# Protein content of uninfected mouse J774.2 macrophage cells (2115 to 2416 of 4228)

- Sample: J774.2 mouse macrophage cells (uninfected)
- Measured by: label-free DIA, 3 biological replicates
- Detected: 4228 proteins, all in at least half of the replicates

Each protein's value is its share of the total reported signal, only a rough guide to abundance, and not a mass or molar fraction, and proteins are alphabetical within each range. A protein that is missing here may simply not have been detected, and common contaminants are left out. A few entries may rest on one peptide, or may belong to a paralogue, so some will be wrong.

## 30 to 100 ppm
Gene	Name
Abcb7	Iron-sulfur clusters transporter ABCB7, mitochondrial
Abcc1	Multidrug resistance-associated protein 1
Abr	Active breakpoint cluster region-related protein
Acot2	Acyl-coenzyme A thioesterase 2, mitochondrial
Acot9	Acyl-coenzyme A thioesterase 9, mitochondrial
Actr1b	Beta-centractin
Ada	Adenosine deaminase
Afg3l1	Mitochondrial inner membrane m-AAA protease component AFG3L1
Afg3l2	Mitochondrial inner membrane m-AAA protease component AFG3L2
Agpat5	1-acyl-sn-glycerol-3-phosphate acyltransferase epsilon
Aif1	Allograft inflammatory factor 1
Ak6	Adenylate kinase isoenzyme 6
Ankrd17	Ankyrin repeat domain-containing protein 17
Ap1s1	AP-1 complex subunit sigma-1A
Apool	MICOS complex subunit Mic27
Arhgap45	Rho GTPase-activating protein 45
Arhgef7	Rho guanine nucleotide exchange factor 7
Armc1	Armadillo repeat-containing protein 1
Armc8	Armadillo repeat-containing protein 8
Asap1	Arf-GAP with SH3 domain, ANK repeat and PH domain-containing protein 1
Aspscr1	Tether containing UBX domain for GLUT4
Atp6v1d	V-type proton ATPase subunit D
Atp7a	Copper-transporting ATPase 1
Aurkb	Aurora kinase B
Bicd2	Protein bicaudal D homolog 2
Birc6	Dual E2 ubiquitin-conjugating enzyme/E3 ubiquitin-protein ligase BIRC6
Brcc3	Lys-63-specific deubiquitinase BRCC36
Bri3bp	BRI3-binding protein
C1qb	Complement C1q subcomponent subunit B
C3	Complement C3
Cacul1	CDK2-associated and cullin domain-containing protein 1
Camk2g	Calcium/calmodulin-dependent protein kinase type II subunit gamma
Casp7	Caspase-7
Cast	Calpastatin
Cbfb	Core-binding factor subunit beta
Ccar2	Cell cycle and apoptosis regulator protein 2
Ccdc43	Coiled-coil domain-containing protein 43
Ccdc86	Coiled-coil domain-containing protein 86
Ccdc88b	Coiled-coil domain-containing protein 88B
Cdipt	CDP-diacylglycerol--inositol 3-phosphatidyltransferase
Cebpb	CCAAT/enhancer-binding protein beta
Chmp1a	Charged multivesicular body protein 1a
Cks1b	Cyclin-dependent kinases regulatory subunit 1
Clec10a	C-type lectin domain family 10 member A
Clec12a	C-type lectin domain family 12 member A
Clptm1l	Lipid scramblase CLPTM1L
Cnot1	CCR4-NOT transcription complex subunit 1
Cnot3	CCR4-NOT transcription complex subunit 3
Cnot9	CCR4-NOT transcription complex subunit 9
Commd2	COMM domain-containing protein 2
Commd4	COMM domain-containing protein 4
Cox7c	Cytochrome c oxidase subunit 7C, mitochondrial
Cpne3	Copine-3
Cpsf1	Cleavage and polyadenylation specificity factor subunit 1
Crebbp	Histone lysine acetyltransferase CREBBP
Crkl	Crk-like protein
Csnk1a1	Casein kinase I isoform alpha
Csnk2a2	Casein kinase II subunit alpha'
Cstf2t	Cleavage stimulation factor subunit 2 tau variant
Cttnbp2nl	CTTNBP2 N-terminal-like protein
Ctu2	Cytoplasmic tRNA 2-thiolation protein 2
Cul4b	Cullin-4B
Dbt	Lipoamide acyltransferase component of branched-chain alpha-keto acid dehydrogenase complex, mitochondrial
Ddx24	ATP-dependent RNA helicase DDX24
Ddx41	Probable ATP-dependent RNA helicase DDX41
Dgkz	Diacylglycerol kinase zeta
Dglucy	D-glutamate cyclase, mitochondrial
Dhrs7	Dehydrogenase/reductase SDR family member 7
Dhrs9	Dehydrogenase/reductase SDR family member 9
Dimt1	Dimethyladenosine transferase
Dnajb1	DnaJ homolog subfamily B member 1
Dnajc11	DnaJ homolog subfamily C member 11
Dnajc2	DnaJ homolog subfamily C member 2
Dpp9	Dipeptidyl peptidase 9
Eefsec	Selenocysteine-specific elongation factor
Ehbp1l1	EH domain-binding protein 1-like protein 1
Eif2b4	Translation initiation factor eIF2B subunit delta
Elovl1	Very long chain fatty acid elongase 1
Elp1	Elongator complex protein 1
Emc6	ER membrane protein complex subunit 6
Eny2	Transcription and mRNA export factor ENY2
Erlin2	Erlin-2
Etfdh	Electron transfer flavoprotein-ubiquinone oxidoreductase, mitochondrial
Evi2a	Protein EVI2A
Exosc10	Exosome complex component 10
Exosc7	Exosome complex exonuclease RRP42
Ezh2	Histone-lysine N-methyltransferase EZH2
Fads2	Acyl-CoA 6-desaturase
Fam32a	Protein FAM32A
Fdxr	NADPH:adrenodoxin oxidoreductase, mitochondrial
Fmnl3	Formin-like protein 3
Gadd45gip1	Large ribosomal subunit protein mL64
Gas7	Growth arrest-specific protein 7
Gatad2a	Transcriptional repressor p66 alpha
Gatad2b	Transcriptional repressor p66-beta
Gid8	Glucose-induced degradation protein 8 homolog
Gins3	DNA replication complex GINS protein PSF3
Gnl2	Nucleolar GTP-binding protein 2
Gnpnat1	Glucosamine 6-phosphate N-acetyltransferase
Gorasp2	Golgi reassembly-stacking protein 2
Gpd1l	Glycerol-3-phosphate dehydrogenase 1-like protein
Gpx4	Phospholipid hydroperoxide glutathione peroxidase GPX4
Gsk3a	Glycogen synthase kinase-3 alpha
Gstm5	Glutathione S-transferase Mu 5
Hax1	HCLS1-associated protein X-1
Hdac2	Histone deacetylase 2
Heatr3	HEAT repeat-containing protein 3
Huwe1	E3 ubiquitin-protein ligase HUWE1
Ifi204	Interferon-activable protein 204
Ikbkg	NF-kappa-B essential modulator
Imp3	U3 small nucleolar ribonucleoprotein protein IMP3
Ipo4	Importin-4
Irgm1	Immunity-related GTPase family M protein 1
Isg15	Ubiquitin-like protein ISG15
Itpr3	Inositol 1,4,5-trisphosphate-gated calcium channel ITPR3
Itsn2	Intersectin-2
Kctd12	BTB/POZ domain-containing protein KCTD12
Kif2c	Kinesin-like protein KIF2C
Kifc1	Kinesin-like protein KIFC1
Klhdc4	Kelch domain-containing protein 4
Lancl2	LanC-like protein 2
Larp7	La-related protein 7
Las1l	Ribosomal biogenesis protein LAS1L
Ldlr	Low-density lipoprotein receptor
Lemd2	LEM domain-containing protein 2
Limd1	LIM domain-containing protein 1
Lsm4	U6 snRNA-associated Sm-like protein LSm4
Mafg	Transcription factor MafG
Mak16	Protein MAK16 homolog
Map7d1	MAP7 domain-containing protein 1
Mapre2	Microtubule-associated protein RP/EB family member 2
Mavs	Mitochondrial antiviral-signaling protein
Mettl13	eEF1A lysine and N-terminal methyltransferase
Mien1	Migration and invasion enhancer 1
Mmgt1	ER membrane protein complex subunit 5
Mpst	3-mercaptopyruvate sulfurtransferase
Mrpl16	Large ribosomal subunit protein uL16m
Mrpl18	Large ribosomal subunit protein uL18m
Mrpl3	Large ribosomal subunit protein uL3m
Mrpl39	Large ribosomal subunit protein mL39
Mrps18a	Large ribosomal subunit protein mL66
Mrps21	Small ribosomal subunit protein bS21m
Mrps22	Small ribosomal subunit protein mS22
Mrps26	Small ribosomal subunit protein mS26
Mrps7	Small ribosomal subunit protein uS7m
Msra	Mitochondrial peptide methionine sulfoxide reductase
Mtch1	Mitochondrial carrier homolog 1
Mvk	Mevalonate kinase
Myo1g	Unconventional myosin-Ig
Myo5a	Unconventional myosin-Va
Nagk	N-acetyl-D-glucosamine kinase
Nanp	N-acylneuraminate-9-phosphatase
Ncbp1	Nuclear cap-binding protein subunit 1
Ncoa5	Nuclear receptor coactivator 5
Ndufa6	NADH dehydrogenase [ubiquinone] 1 alpha subcomplex subunit 6
Ndufa9	NADH dehydrogenase [ubiquinone] 1 alpha subcomplex subunit 9, mitochondrial
Ndufaf1	Complex I intermediate-associated protein 30, mitochondrial
Ndufs4	NADH dehydrogenase [ubiquinone] iron-sulfur protein 4, mitochondrial
Nek7	Serine/threonine-protein kinase Nek7
Nek9	Serine/threonine-protein kinase Nek9
Nelfe	Negative elongation factor E
Nfs1	Cysteine desulfurase
Nmi	N-myc-interactor
Nnt	NAD(P) transhydrogenase, mitochondrial
Nol6	Nucleolar protein 6
Nop14	Nucleolar protein 14
Nqo2	Ribosyldihydronicotinamide dehydrogenase [quinone]
Nrf1	Nuclear respiratory factor 1
Nucb2	Nucleobindin-2
Nup37	Nucleoporin Nup37
Nup43	Nucleoporin Nup43
Nup85	Nuclear pore complex protein Nup85
Osbp	Oxysterol-binding protein 1
Otulin	Ubiquitin thioesterase otulin
Palld	Palladin
Pbk	Lymphokine-activated killer T-cell-originated protein kinase
Pccb	Propionyl-CoA carboxylase beta chain, mitochondrial
Pdcd2	Programmed cell death protein 2
Pds5b	Sister chromatid cohesion protein PDS5 homolog B
Pdxdc1	Pyridoxal-dependent decarboxylase domain-containing protein 1
Pef1	Peflin
Pf4	Platelet factor 4
Pgm3	Phosphoacetylglucosamine mutase
Pip5k1a	Phosphatidylinositol 4-phosphate 5-kinase type-1 alpha
Plcb3	1-phosphatidylinositol 4,5-bisphosphate phosphodiesterase beta-3
Plod3	Multifunctional procollagen lysine hydroxylase and glycosyltransferase LH3
Pmpcb	Mitochondrial-processing peptidase subunit beta
Pnkp	Bifunctional polynucleotide phosphatase/kinase
Pnpt1	Polyribonucleotide nucleotidyltransferase 1, mitochondrial
Pola1	DNA polymerase alpha catalytic subunit
Poldip2	Polymerase delta-interacting protein 2
Polr2a	DNA-directed RNA polymerase II subunit RPB1
Polr2i	DNA-directed RNA polymerase II subunit RPB9
Polrmt	DNA-directed RNA polymerase, mitochondrial
Pon1	Serum paraoxonase/arylesterase 1
Ppa2	Inorganic pyrophosphatase 2, mitochondrial
Ppp3r1	Calcineurin subunit B type 1
Ppp4r1	Serine/threonine-protein phosphatase 4 regulatory subunit 1
Ppp5c	Serine/threonine-protein phosphatase 5
Ppp6r1	Serine/threonine-protein phosphatase 6 regulatory subunit 1
Ppt2	Lysosomal thioesterase PPT2
Prim1	DNA primase small subunit
Prpf3	U4/U6 small nuclear ribonucleoprotein Prp3
Pstpip1	Proline-serine-threonine phosphatase-interacting protein 1
Pus7	Pseudouridylate synthase 7 homolog
Rab35	Ras-related protein Rab-35
Rabif	Guanine nucleotide exchange factor MSS4
Ranbp10	Ran-binding protein 10
Rasa3	Ras GTPase-activating protein 3
Rbm27	RNA-binding protein 27
Rbm7	RNA-binding protein 7
Rcsd1	CapZ-interacting protein
Rela	Transcription factor p65
Retsat	All-trans-retinol 13,14-reductase
Rfc1	Replication factor C subunit 1
Rhot1	Mitochondrial Rho GTPase 1
Rif1	Telomere-associated protein RIF1
Rigi	Antiviral innate immune response receptor RIG-I
Rnf114	E3 ubiquitin-protein ligase RNF114
Rnf2	E3 ubiquitin-protein ligase RING2
Rpl7l1	Large ribosomal subunit protein uL30-like 1
Rpp30	Ribonuclease P protein subunit p30
Rrp1b	Ribosomal RNA processing protein 1 homolog B
Rufy1	RUN and FYVE domain-containing protein 1
Samm50	Sorting and assembly machinery component 50 homolog
Scd2	Stearoyl-CoA desaturase 2
Sec11a	Signal peptidase complex catalytic subunit SEC11A
Sec62	Translocation protein SEC62
Septin8	Septin-8
Serf2	Small EDRK-rich factor 2
Sf3b4	Splicing factor 3B subunit 4
Sh3d21	SH3 domain-containing protein 21
Sin3a	Paired amphipathic helix protein Sin3a
Slc2a1	Solute carrier family 2, facilitated glucose transporter member 1
Slc31a1	High affinity copper uptake protein 1
Slc7a1	High affinity cationic amino acid transporter 1
Slc7a5	Large neutral amino acids transporter small subunit 1
Smad2	Mothers against decapentaplegic homolog 2
Smarcd2	SWI/SNF-related matrix-associated actin-dependent regulator of chromatin subfamily D member 2
Smarce1	SWI/SNF-related matrix-associated actin-dependent regulator of chromatin subfamily E member 1
Smg1	Serine/threonine-protein kinase SMG1
Smyd3	Histone-lysine N-methyltransferase SMYD3
Smyd5	Protein-lysine N-trimethyltransferase SMYD5
Snrpb2	U2 small nuclear ribonucleoprotein B''
Snx27	Sorting nexin-27
Spg21	Maspardin
Sppl2a	Signal peptide peptidase-like 2A
Sqor	Sulfide:quinone oxidoreductase, mitochondrial
Srgap2	SLIT-ROBO Rho GTPase-activating protein 2
Ssbp1	Single-stranded DNA-binding protein, mitochondrial
Strip1	Striatin-interacting protein 1
Stxbp3	Syntaxin-binding protein 3
Supt6h	Transcription elongation factor SPT6
Syk	Tyrosine-protein kinase SYK
Syngap1	Ras/Rap GTPase-activating protein SynGAP
Tacc1	Transforming acidic coiled-coil-containing protein 1
Tanc1	Protein TANC1
Tbc1d1	TBC1 domain family member 1
Tdrkh	Tudor and KH domain-containing protein
Thop1	Thimet oligopeptidase
Thumpd3	tRNA (guanine(6)-N(2))-methyltransferase THUMP3
Thyn1	Thymocyte nuclear protein 1
Tigar	Fructose-2,6-bisphosphatase TIGAR
Tlr7	Toll-like receptor 7
Tm9sf4	Transmembrane 9 superfamily member 4
Tmem160	Transmembrane protein 160
Tmem41b	Transmembrane protein 41B
Tmx4	Thioredoxin-related transmembrane protein 4
Tns3	Tensin-3
Tomm5	Mitochondrial import receptor subunit TOM5 homolog
Tomm6	Mitochondrial import receptor subunit TOM6 homolog
Tpx2	Targeting protein for Xklp2
Trappc2l	Trafficking protein particle complex subunit 2-like protein
Ube2a	Ubiquitin-conjugating enzyme E2 A
Ube2e1	Ubiquitin-conjugating enzyme E2 E1
Ube2s	Ubiquitin-conjugating enzyme E2 S
Ube3a	Ubiquitin-protein ligase E3A
Ubr2	E3 ubiquitin-protein ligase UBR2
Uck1	Uridine-cytidine kinase 1
Ufl1	E3 UFM1-protein ligase 1
Ufsp2	Ufm1-specific protease 2
Ugp2	UTP--glucose-1-phosphate uridylyltransferase
Usp15	Ubiquitin carboxyl-terminal hydrolase 15
Usp8	Ubiquitin carboxyl-terminal hydrolase 8
Usp9x	Ubiquitin carboxyl-terminal hydrolase 9X
Utp4	U3 small nucleolar RNA-associated protein 4 homolog
Uvrag	UV radiation resistance-associated protein
Vkorc1	Vitamin K epoxide reductase complex subunit 1
Vps26b	Vacuolar protein sorting-associated protein 26B
Vps35l	VPS35 endosomal protein-sorting factor-like
Vps36	Vacuolar protein-sorting-associated protein 36
Vps50	Syndetin
Vrk1	Serine/threonine-protein kinase VRK1
Wdr43	WD repeat-containing protein 43
Wdr74	WD repeat-containing protein 74
Wdr91	WD repeat-containing protein 91
Wls	Protein wntless homolog
Xab2	Pre-mRNA-splicing factor SYF1
Xrcc5	X-ray repair cross-complementing protein 5
Ythdf1	YTH domain-containing family protein 1
Ythdf2	YTH domain-containing family protein 2
Znf706	Zinc finger protein 706